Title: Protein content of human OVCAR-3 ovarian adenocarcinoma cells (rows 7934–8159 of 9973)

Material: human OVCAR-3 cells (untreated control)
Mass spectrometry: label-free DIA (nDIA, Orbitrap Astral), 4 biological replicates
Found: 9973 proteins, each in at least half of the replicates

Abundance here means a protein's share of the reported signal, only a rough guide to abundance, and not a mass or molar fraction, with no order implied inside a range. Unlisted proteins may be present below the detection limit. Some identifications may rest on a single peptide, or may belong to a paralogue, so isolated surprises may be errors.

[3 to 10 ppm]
ABCA2 (ATP-binding cassette sub-family A member 2)
ADCY3 (Adenylate cyclase type 3)
ADSS1 (Adenylosuccinate synthetase isozyme 1)
ALPL (Alkaline phosphatase, tissue-nonspecific isozyme)
AMMECR1L (AMMECR1-like protein)
AMPD3 (AMP deaminase 3)
ANKIB1 (Ankyrin repeat and IBR domain-containing protein 1)
ANKRD49 (Ankyrin repeat domain-containing protein 49)
ANOS1 (Anosmin-1)
AOAH (Acyloxyacyl hydrolase)
APPBP2 (Amyloid protein-binding protein 2)
ARHGAP19 (Rho GTPase-activating protein 19)
ARHGAP32 (Rho GTPase-activating protein 32)
ARHGAP39 (Rho GTPase-activating protein 39)
ASXL1 (Polycomb group protein ASXL1)
ATXN1 (Ataxin-1)
B3GNT2 (N-acetyllactosaminide beta-1,3-N-acetylglucosaminyltransferase 2)
B9D2 (B9 domain-containing protein 2)
BLZF1 (Golgin-45)
BNIP3L (BCL2/adenovirus E1B 19 kDa protein-interacting protein 3-like)
BTBD10 (BTB/POZ domain-containing protein 10)
C1orf174 (UPF0688 protein C1orf174)
CADPS2 (Calcium-dependent secretion activator 2)
CBLC (E3 ubiquitin-protein ligase CBL-C)
CCDC102A (Coiled-coil domain-containing protein 102A)
CCDC106 (Coiled-coil domain-containing protein 106)
CCDC120 (Coiled-coil domain-containing protein 120)
CDIN1 (CDAN1-interacting nuclease 1)
CDK19 (Cyclin-dependent kinase 19)
CDK2AP1 (Cyclin-dependent kinase 2-associated protein 1)
CENPO (Centromere protein O)
CEP95 (Centrosomal protein of 95 kDa)
CERS5 (Ceramide synthase 5)
CERS6 (Ceramide synthase 6)
CETN3 (Centrin-3)
CFAP418 (Cilia- and flagella-associated protein 418)
CHD6 (Chromodomain-helicase-DNA-binding protein 6)
CHN1 (N-chimaerin)
CHPT1 (Cholinephosphotransferase 1)
CINP (Cyclin-dependent kinase 2-interacting protein)
CLYBL (Citramalyl-CoA lyase, mitochondrial)
CMTM8 (CKLF-like MARVEL transmembrane domain-containing protein 8)
CNK3/IPCEF1 (CNK3/IPCEF1 fusion protein)
CRCP (DNA-directed RNA polymerase III subunit RPC9)
CRIM1 (Cysteine-rich motor neuron 1 protein)
CRY2 (Cryptochrome-2)
CSAD (Cysteine sulfinic acid decarboxylase)
CSNK1G2 (Casein kinase I isoform gamma-2)
CSTA (Cystatin-A)
CSTPP1 (Centriolar satellite-associated tubulin polyglutamylase complex regulator 1)
CYP4X1 (Cytochrome P450 4X1)
DAPP1 (Dual adapter for phosphotyrosine and 3-phosphotyrosine and 3-phosphoinositide)
DCAF8L2 (DDB1- and CUL4-associated factor 8-like protein 2)
DEPDC7 (DEP domain-containing protein 7)
DESI2 (Deubiquitinase DESI2)
DMTN (Dematin)
DNAH10 (Dynein axonemal heavy chain 10)
DTD2 (D-aminoacyl-tRNA deacylase 2)
DZIP3 (E3 ubiquitin-protein ligase DZIP3)
E2F3 (Transcription factor E2F3)
EID2 (EP300-interacting inhibitor of differentiation 2)
F3 (Tissue factor)
FABP6 (Gastrotropin)
FANCB (Fanconi anemia group B protein)
FBXW5 (F-box/WD repeat-containing protein 5)
FERMT3 (Fermitin family homolog 3)
FGFR1 (Fibroblast growth factor receptor 1)
FHIT (Bis(5'-adenosyl)-triphosphatase)
FOSL2 (Fos-related antigen 2)
FOXG1 (Forkhead box protein G1)
FRY (Protein furry homolog)
FYN (Tyrosine-protein kinase Fyn)
GJA1 (Gap junction alpha-1 protein)
GK5 (Glycerol kinase 5)
GLIS3 (Zinc finger protein GLIS3)
GNG7 (Guanine nucleotide-binding protein G(I)/G(S)/G(O) subunit gamma-7)
GPAT3 (Glycerol-3-phosphate acyltransferase 3)
HDAC9 (Histone deacetylase 9)
HMBOX1 (Homeobox-containing protein 1)
IGFBP2 (Insulin-like growth factor-binding protein 2)
INTS6L (Integrator complex subunit 6-like)
IQCA1 (Dynein regulatory complex protein 11)
IQCC (IQ domain-containing protein C)
ITGB1BP1 (Integrin beta-1-binding protein 1)
ITPRIP (Inositol 1,4,5-trisphosphate receptor-interacting protein)
JRKL (Jerky protein homolog-like)
JUN (Transcription factor Jun)
KCTD6 (BTB/POZ domain-containing protein KCTD6)
KDM4C (Lysine-specific demethylase 4C)
KLF13 (Krueppel-like factor 13)
KLF4 (Krueppel-like factor 4)
LAMC3 (Laminin subunit gamma-3)
LCMT2 (tRNA wybutosine-synthesizing protein 4)
LDOC1 (Protein LDOC1)
LIAS (Lipoyl synthase, mitochondrial)
LIMK1 (LIM domain kinase 1)
LMO3 (LIM domain only protein 3)
LMTK2 (Serine/threonine-protein kinase LMTK2)
LOXL1 (Lysyl oxidase homolog 1)
LRP2 (Low-density lipoprotein receptor-related protein 2)
LRRC45 (Leucine-rich repeat-containing protein 45)
LYPD1 (Ly6/PLAUR domain-containing protein 1)
MBOAT1 (Membrane-bound glycerophospholipid O-acyltransferase 1)
MCC (Colorectal mutant cancer protein)
MEF2A (Myocyte-specific enhancer factor 2A)
MERTK (Tyrosine-protein kinase Mer)
METTL15P1 (Putative methyltransferase-like protein 15P1)
METTL18 (Histidine protein methyltransferase 1 homolog)
MEX3B (RNA-binding protein MEX3B)
MLLT6 (Protein AF-17)
MND1 (Meiotic nuclear division protein 1 homolog)
MSL2 (E3 ubiquitin-protein ligase MSL2)
MTMR7 (Phosphatidylinositol-3-phosphate phosphatase MTMR7)
MUS81 (Structure-specific endonuclease subunit MUS81)
MYO7A (Unconventional myosin-VIIa)
N4BP2 (NEDD4-binding protein 2)
NDEL1 (Nuclear distribution protein nudE-like 1)
NDST2 (Bifunctional heparan sulfate N-deacetylase/N-sulfotransferase 2)
NEDD9 (Enhancer of filamentation 1)
NEGR1 (Neuronal growth regulator 1)
NEK1 (Serine/threonine-protein kinase Nek1)
NOL12 (Nucleolar protein 12)
NRGN (Neurogranin)
NRIP1 (Nuclear receptor-interacting protein 1)
NUS1 (Dehydrodolichyl diphosphate synthase complex subunit NUS1)
NXT2 (NTF2-related export protein 2)
PADI2 (Protein-arginine deiminase type-2)
PARD6A (Partitioning defective 6 homolog alpha)
PDE4D (3',5'-cyclic-AMP phosphodiesterase 4D)
PDE6D (Retinal rod rhodopsin-sensitive cGMP 3',5'-cyclic phosphodiesterase subunit delta)
PDPK1 (3-phosphoinositide-dependent protein kinase 1)
PEMT (Phosphatidylethanolamine N-methyltransferase)
PGAP6 (Post-GPI attachment to proteins factor 6)
PHETA1 (Sesquipedalian-1)
PHF20L1 (PHD finger protein 20-like protein 1)
PIGX (GPI alpha-1,4-mannosyltransferase I, stabilizing subunit)
PLAAT3 (Phospholipase A and acyltransferase 3)
PLCD1 (1-phosphatidylinositol 4,5-bisphosphate phosphodiesterase delta-1)
PLIN2 (Perilipin-2)
PLLP (Plasmolipin)
PMS2P11 (Putative postmeiotic segregation increased 2-like protein 11)
POC1A (POC1 centriolar protein homolog A)
POLQ (DNA polymerase theta)
POLR3H (DNA-directed RNA polymerase III subunit RPC8)
POMT2 (Protein O-mannosyl-transferase 2)
POTEF (POTE ankyrin domain family member F)
PSD3 (PH and SEC7 domain-containing protein 3)
PURG (Purine-rich element-binding protein gamma)
PUSL1 (tRNA pseudouridine synthase-like 1)
RAP1GAP (Rap1 GTPase-activating protein 1)
RASSF7 (Ras association domain-containing protein 7)
RBFA (Putative ribosome-binding factor A, mitochondrial)
RBM23 (Probable RNA-binding protein 23)
RBM41 (RNA-binding protein 41)
RCAN2 (Calcipressin-2)
RFX7 (DNA-binding protein RFX7)
RGS3 (Regulator of G-protein signaling 3)
RNF10 (E3 ubiquitin-protein ligase RNF10)
RNF26 (E3 ubiquitin-protein ligase RNF26)
ROR1 (Inactive tyrosine-protein kinase transmembrane receptor ROR1)
RP9 (Retinitis pigmentosa 9 protein)
RPS6KC1 (Ribosomal protein S6 kinase delta-1)
RXYLT1 (Ribitol-5-phosphate xylosyltransferase 1)
RYBP (RING1 and YY1-binding protein)
RYR3 (Ryanodine receptor 3)
S100A12 (Protein S100-A12)
SEL1L3 (Protein sel-1 homolog 3)
SENP2 (Sentrin-specific protease 2)
SH2B2 (SH2B adapter protein 2)
SH3BP5L (SH3 domain-binding protein 5-like)
SIRT7 (NAD-dependent protein deacetylase sirtuin-7)
SLC12A6 (Solute carrier family 12 member 6)
SLC19A1 (Reduced folate transporter)
SLC25A16 (Solute carrier family 25 member 16)
SLC25A21 (Mitochondrial 2-oxodicarboxylate carrier)
SLC25A38 (Mitochondrial glycine transporter)
SLC27A6 (Long-chain fatty acid transport protein 6)
SLC29A2 (Equilibrative nucleoside transporter 2)
SLC2A12 (Solute carrier family 2, facilitated glucose transporter member 12)
SLC35B1 (Solute carrier family 35 member B1)
SLC6A9 (Sodium- and chloride-dependent glycine transporter 1)
SLC7A6OS (Probable RNA polymerase II nuclear localization protein SLC7A6OS)
SLC9A7 (Sodium/hydrogen exchanger 7)
SLPI (Antileukoproteinase)
SNAP47 (Synaptosomal-associated protein 47)
SNAPC3 (snRNA-activating protein complex subunit 3)
SNX13 (Sorting nexin-13)
SNX16 (Sorting nexin-16)
SPEG (Striated muscle preferentially expressed protein kinase)
SPIRE1 (Protein spire homolog 1)
SPOCK2 (Testican-2)
SPRY4 (Protein sprouty homolog 4)
STEAP1 (STEAP1 protein)
SV2A (Synaptic vesicle glycoprotein 2A)
SYT5 (Synaptotagmin-5)
TBC1D25 (TBC1 domain family member 25)
TFE3 (Transcription factor E3)
TGFBR1 (TGF-beta receptor type-1)
THNSL2 (Threonine synthase-like 2)
THSD4 (Thrombospondin type-1 domain-containing protein 4)
THUMPD2 (U6 snRNA (guanine-N(2))-methyltransferase THUMPD2)
TMEM168 (Transmembrane protein 168)
TRAK2 (Trafficking kinesin-binding protein 2)
TRPM7 (Transient receptor potential cation channel subfamily M member 7)
TSHZ2 (Teashirt homolog 2)
TSPAN5 (Tetraspanin-5)
TSPAN6 (Tetraspanin-6)
TTC14 (Tetratricopeptide repeat protein 14)
TULP3 (Tubby-related protein 3)
UBXN2B (UBX domain-containing protein 2B)
UNC13A (Protein unc-13 homolog A)
UQCC5 (Ubiquinol-cytochrome c reductase complex assembly factor 5)
VAV1 (Proto-oncogene vav)
VCF1 (Protein VCF1)
VDR (Vitamin D3 receptor)
WDFY2 (WD repeat and FYVE domain-containing protein 2)
WDTC1 (WD and tetratricopeptide repeats protein 1)
XPA (DNA repair protein complementing XP-A cells)
XYLB (Xylulose kinase)
ZC3H3 (Zinc finger CCCH domain-containing protein 3)
ZFP64 (Zinc finger protein 64)
ZKSCAN1 (Zinc finger protein with KRAB and SCAN domains 1)
ZNF362 (Zinc finger protein 362)
ZNF580 (Zinc finger protein 580)
ZNF770 (Zinc finger protein 770)
ZRANB3 (DNA annealing helicase and endonuclease ZRANB3)